== Mycolicibacterium smegmatis MSMEG_2027 Nitroreductase ==

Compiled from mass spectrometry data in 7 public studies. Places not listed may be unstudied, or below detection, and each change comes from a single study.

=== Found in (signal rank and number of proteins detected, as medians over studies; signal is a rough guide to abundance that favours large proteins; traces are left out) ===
cultured cells	rank 460 of 2800 (7 studies, 35 to 1600)

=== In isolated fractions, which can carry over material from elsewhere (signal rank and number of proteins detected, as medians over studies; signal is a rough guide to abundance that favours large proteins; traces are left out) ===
cultured cells, ribosomes	rank 400 of 3100 (1 study)

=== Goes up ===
zinc-limited vs zinc-replete medium, in Mycolicibacterium smegmatis mc2155 wild-type cultures: 5x (n=3)